== ech-2 – Enoyl-CoA Hydratase, Caenorhabditis elegans [D1MN80] ==

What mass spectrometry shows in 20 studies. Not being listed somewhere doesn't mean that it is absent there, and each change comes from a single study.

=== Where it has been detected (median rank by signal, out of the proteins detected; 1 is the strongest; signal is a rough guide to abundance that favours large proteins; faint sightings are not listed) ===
dauer larva [rank 1100 of 3100 (1 study)]
larva [rank 1200 of 3300 (1 study)]
whole animal [rank 1500 of 5000 (3 studies, 1400 to 1800)]
young adult [rank 1600 of 5200 (2 studies, 1400 to 1900)]
whole organism [rank 1500 of 4100 (6 studies, 1100 to 2200)]
whole body [rank 1700 of 5100 (5 studies, 1200 to 2400)]
intestine [rank 1200 of 2100 (1 study)]
gonad [rank 1500 of 2500 (1 study)]

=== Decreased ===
day 6 vs day 0, wild type — insoluble protein aggregates from Caenorhabditis elegans — 2.3-fold (n=3)
added Sip1 vs no added chaperone — soluble fraction of lysate from non-synchronized hsp-17 deletion Caenorhabditis elegans heated at 37 °C — 1.6-fold (n=4)
day 5 vs day 1 of adulthood, wild type — whole adult C. elegans worms — 2.4-fold (n=4)
day 15 vs day 1 of adulthood, wild type — whole adult C. elegans worms — 4.3-fold (n=4)

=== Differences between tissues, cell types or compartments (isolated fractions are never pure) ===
gonad vs intestine, tissue pooled from five worms — Caenorhabditis elegans — 2.2-fold lower (n=4)
gonad vs intestine — Caenorhabditis elegans — 2.8-fold lower (n=3)